Title: Aspartate 1-decarboxylase (panD), Bacillus subtilis

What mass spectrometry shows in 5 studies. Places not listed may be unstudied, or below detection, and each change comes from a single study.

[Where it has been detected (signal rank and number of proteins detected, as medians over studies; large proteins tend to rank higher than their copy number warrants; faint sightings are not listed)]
• pellicle biofilm | #1200 of 2500 (1 study)
• spores | #1200 of 1800 (1 study)

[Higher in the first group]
• 3% ethanol (60 min) vs untreated, in stressosome deletion strain, in Bacillus subtilis PY79 cells with clean deletion of rsbRA-rsbS and all other stressosome components: 1.9× (n=3)
• 3% ethanol (60 min) vs untreated, in rsbRA/rsbS stop-codon strain, in Bacillus subtilis PY79 cells with stop codons in rsbRA and rsbS and deletion of other stressosome components: 1.9× (n=3)

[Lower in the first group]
• 75 g/L surfactin (10 min) vs untreated, in Bacillus subtilis strain 168 (KM0) cells grown in mineral salt medium: 2.7× (n=3)
• transition phase vs late exponential phase, ymcA deletion, in Bacillus subtilis 168 cells grown in LB: 1.6× (n=4)